**Mus musculus Dync2i1, Cytoplasmic dynein 2 intermediate chain 1**

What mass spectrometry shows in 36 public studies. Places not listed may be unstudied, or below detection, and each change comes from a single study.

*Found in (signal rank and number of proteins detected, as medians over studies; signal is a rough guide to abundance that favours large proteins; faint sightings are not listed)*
gonadal white adipocytes: #1300 of 7600 (1 study)
round spermatids: #2100 of 6100 (2 studies, 1200 to 3100)
kidney glomerulus: #3000 of 8800 (1 study)
testis: #3100 of 7200 (4 studies, 2300 to 6500)
brain: #3800 of 8600 (4 studies, 2200 to 5600)
retina: #3500 of 6700 (2 studies, 3400 to 3700)
kidney tubules: #3300 of 5600 (1 study)
kidney: #4300 of 8100 (4 studies, 1800 to 5500)
spermatogonia: #4100 of 7300 (1 study)
embryonic fibroblasts: #4200 of 7700 (3 studies, 2900 to 5000)
CD8 T cells: #4200 of 6700 (2 studies, 3900 to 4400)
spermatocytes: #4300 of 7000 (1 study)
cerebral cortex: #5100 of 8600 (1 study)
podocytes: #4900 of 7400 (1 study)
IMG microglial cells: #5200 of 8100 (1 study)
ML-1 cells: #4900 of 7100 (1 study)
forebrain: #5100 of 7600 (1 study)
spinal cord stem cell cultures: #5400 of 7700 (1 study)
striatum: #6100 of 8800 (1 study)

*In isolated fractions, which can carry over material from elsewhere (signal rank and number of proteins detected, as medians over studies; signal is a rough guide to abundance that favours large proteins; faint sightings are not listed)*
E0771 LM2 cells, plasma membrane: #780 of 3300 (1 study)

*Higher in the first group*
4 weeks vs 1 week of age, in brain of C57BL/6J mice: 1.6-fold (n=9)
4 weeks vs 1 week of age, in kidney of C57BL/6J mice: 2.2-fold (n=10)
early pachytene vs zygotene spermatocytes, in sorted male germ cells from mouse testis: 2.3-fold (n=3)

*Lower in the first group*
TLR9 ligand added vs none, in Rock1 knockout B cells stimulated with anti-IgM and anti-CD40, in splenic CD23+ B cells from mice, purified and stimulated in vitro: 1.3-fold (n=4)
6-AN/Cys@ZIF-8 (24 h) vs untreated, in mouse Hepa1-6 hepatoma cells: 1.9-fold (n=4)
NHWD870 (4 mg/kg, 3 weeks) vs untreated, in testis of six-week-old male C57 mice: 1.6-fold (n=3)

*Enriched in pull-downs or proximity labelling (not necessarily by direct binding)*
anti-RBM5 rabbit antibody pull-down vs no-antibody control, wild type, in brain tissue of wild-type and R6/2 Huntington's disease model mice, co-immunoprecipitation: quantified only in WT RBM5 rabbit Ab (n=4)

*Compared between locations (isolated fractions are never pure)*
GFP-positive interneurons vs GFP-negative cells, both sham, in Mus musculus: 5.3-fold higher (n=6)
kidney vs brain, in Mus musculus: 1.6-fold higher (n=2)
kidney vs liver, ZT4, in Mus musculus nuclear extract: quantified only in Kidney ZT4 (n=3)
kidney vs liver, ZT10, in Mus musculus nuclear extract: quantified only in Kidney ZT10 (n=3)